Title: Fecal metabolites of Swiss Webster mice mono-colonized with Anaerostipes sp. versus germ-free

Germ-free male Swiss Webster mice were colonized with a human gut isolate of Anaerostipes, a saccharolytic butyrate producer of the Lachnospiraceae, and compared nine days later with germ-free mice from the same cohort. Fecal metabolites were assigned against a library of authentic standards.

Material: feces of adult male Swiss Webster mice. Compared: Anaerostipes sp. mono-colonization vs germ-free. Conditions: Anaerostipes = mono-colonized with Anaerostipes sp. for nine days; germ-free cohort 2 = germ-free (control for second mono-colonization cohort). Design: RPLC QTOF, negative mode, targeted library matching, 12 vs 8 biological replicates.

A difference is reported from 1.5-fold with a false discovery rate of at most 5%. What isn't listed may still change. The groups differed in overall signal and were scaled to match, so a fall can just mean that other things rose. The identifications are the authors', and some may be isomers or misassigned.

Of 112 compounds compared, 3 were higher and 7 lower in “Anaerostipes” than in “germ-free cohort 2”.

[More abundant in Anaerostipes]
metabolite,fold_change,same_direction_in
2-Oxoglutaric acid,7.7-fold,12/12
Methylmalonic acid or Succinic acid,4.9-fold,12/12
Tryptophan,1.6-fold,12/12

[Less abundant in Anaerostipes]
name,fold_change,same_direction_in
Galactitol or Mannitol,160-fold,12/12
Methyl beta-galactoside,35-fold,12/12
Arabitol or Xylitol,17-fold,12/12
Quinic acid,4.4-fold,7/7
5-Hydroxymethyl-2-furancarboxylic acid,3.6-fold,12/12
"1,6-Anhydroglucose",2.6-fold,12/12
2-Isopropylmalic acid,2-fold,12/12

Few metabolites pass the test for change, and the largest changes are losses of sugar alcohols (galactitol or mannitol, arabitol or xylitol) and methyl beta-galactoside, consistent with their use as carbon sources. 2-Oxoglutaric acid and succinic or methylmalonic acid rise.